Title: Caenorhabditis elegans cdc-42, Cell division control protein 42 homolog [Q05062]

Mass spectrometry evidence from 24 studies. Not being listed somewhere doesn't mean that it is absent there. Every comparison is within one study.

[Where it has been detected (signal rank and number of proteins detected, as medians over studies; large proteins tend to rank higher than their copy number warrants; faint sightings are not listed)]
- whole body [no. 1200 of 5100 (5 studies, 1100 to 1500)]
- L4 larva [no. 1300 of 6000 (1 study)]
- whole worm [no. 700 of 1400 (1 study)]
- dauer larva [no. 1200 of 3100 (1 study)]
- gravid adult [no. 1300 of 3400 (1 study)]
- larva [no. 1300 of 3300 (1 study)]
- adult worm [no. 1200 of 2100 (1 study)]
- whole organism [no. 1700 of 4100 (6 studies, 1400 to 2000)]
- intestine [no. 1200 of 2100 (1 study)]
- gonad [no. 1400 of 2700 (1 study)]
- whole animal [no. 1800 of 4700 (4 studies, 1300 to 2800)]
- young adult [no. 2500 of 5200 (2 studies, 1800 to 3200)]

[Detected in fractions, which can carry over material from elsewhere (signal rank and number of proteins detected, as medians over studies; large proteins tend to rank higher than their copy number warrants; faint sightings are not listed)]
- whole-animal lysate, insoluble fraction [no. 780 of 2700 (1 study)]
- L4 larva, mitochondria [no. 1200 of 5900 (1 study)]

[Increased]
- adult day 10 vs adult day 1 [single whole adult Caenorhabditis elegans worms]: 1.6-fold (n=10)
- day 6 vs day 0, wild type [insoluble protein aggregates from Caenorhabditis elegans]: 2.1-fold (n=3)
- day 15 vs day 1 of adulthood, wild type [whole adult C. elegans worms]: 2.5-fold (n=4)
- adult day 12 vs adult day 2, both control RNAi [whole adult Caenorhabditis elegans worms fed E. coli HT115]: 3.2-fold (n=5)

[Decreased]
- added Sip1 vs no added chaperone [soluble fraction of lysate from non-synchronized hsp-17 deletion Caenorhabditis elegans heated at 37 °C]: 1.6-fold (n=4)
- daf-2(e1370) vs wild type, both at day 15 of adulthood [whole adult C. elegans worms]: 2.3-fold (n=4)

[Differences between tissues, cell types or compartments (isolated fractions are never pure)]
- gonad vs intestine, single-worm tissue [Caenorhabditis elegans]: 3.9-fold lower (n=6)
- gonad vs intestine, tissue pooled from five worms [Caenorhabditis elegans]: 2.4-fold lower (n=4)
- gonad vs intestine [Caenorhabditis elegans]: 2.5-fold lower (n=3)